== Small ribosomal subunit protein eS10 (RPS10), Sus scrofa [F1RZ28] ==

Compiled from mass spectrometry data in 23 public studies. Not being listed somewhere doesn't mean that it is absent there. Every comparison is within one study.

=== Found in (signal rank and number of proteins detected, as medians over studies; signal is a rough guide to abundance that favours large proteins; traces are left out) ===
pancreatic ductal organoids — rank 130 of 8300 (1 study)
pancreas — rank 360 of 6500 (2 studies, 160 to 570)
distal colon — rank 290 of 3200 (1 study)
jejunum (Sus scrofa domesticus with Porcine epidemic diarrhea virus) — rank 200 of 1300 (1 study)
proximal colon — rank 430 of 3500 (1 study)
small intestine submucosa — rank 290 of 1300 (1 study)
left ventricle — rank 590 of 5000 (1 study)
right atrium — rank 620 of 5200 (1 study)
right ventricle — rank 620 of 5000 (1 study)
cecum — rank 530 of 3500 (1 study)
left atrium — rank 680 of 5200 (1 study)
jejunum — rank 380 of 1300 (1 study)
heart left ventricle — rank 640 of 3500 (1 study)
vocal fold — rank 440 of 1600 (1 study)
peripheral blood mononuclear cells — rank 590 of 2800 (1 study)
anterior pituitary cells — rank 940 of 6400 (1 study)
duodenum — rank 750 of 3500 (1 study)
stomach pylorus — rank 710 of 3000 (1 study)
stomach fundus — rank 650 of 2400 (1 study)
lung — rank 870 of 4200 (2 studies, 520 to 1200)
longissimus dorsi muscle — rank 990 of 5100 (1 study)
ileum — rank 840 of 3300 (1 study)
jejunum — rank 900 of 3500 (1 study)
heart — rank 790 of 2400 (1 study)
airway leukocytes — rank 850 of 2400 (1 study)
skeletal muscle — rank 980 of 3000 (1 study)
liver — rank 810 of 1900 (1 study)
granulosa cells — rank 1200 of 3700 (2 studies, 1100 to 1400)
lung lower lobe — rank 1300 of 3200 (1 study)
lung upper lobe — rank 1300 of 2900 (1 study)
caudate nucleus — rank 2200 of 5100 (1 study)
cerebral cortex — rank 2200 of 4600 (1 study)

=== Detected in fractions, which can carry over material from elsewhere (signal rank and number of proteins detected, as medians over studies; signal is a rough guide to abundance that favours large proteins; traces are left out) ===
liver, microsomes — rank 170 of 1800 (1 study)
liver, microsomes — rank 280 of 1600 (1 study)
gastric parietal cells, tubulovesicles — rank 690 of 2400 (1 study)
gastric parietal cells, stimulation-associated vesicles — rank 720 of 2400 (1 study)

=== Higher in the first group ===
jejunum of 7-day-old piglets; PEDV infection vs uninfected control: 2.2-fold (n=7)